Caenorhabditis elegans tap-1 TGF-beta-activated kinase 1 and MAP3K7-binding protein 1

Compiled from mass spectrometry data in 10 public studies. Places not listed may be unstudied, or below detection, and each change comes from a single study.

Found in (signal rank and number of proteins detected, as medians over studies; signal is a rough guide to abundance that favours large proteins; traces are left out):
* L4 larva | #2700 of 6000 (1 study)
* whole body | #3300 of 5800 (2 studies, 3100 to 3500)
* whole organism | #3100 of 5100 (3 studies, 3000 to 3200)
* whole animal | #3400 of 5200 (2 studies, 2900 to 3800)
* young adult | #3500 of 5200 (2 studies, 3300 to 3800)

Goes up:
* added Sip1 vs no added chaperone [soluble fraction of lysate from non-synchronized hsp-17 deletion Caenorhabditis elegans heated at 37 °C]: 1.7x (n=4)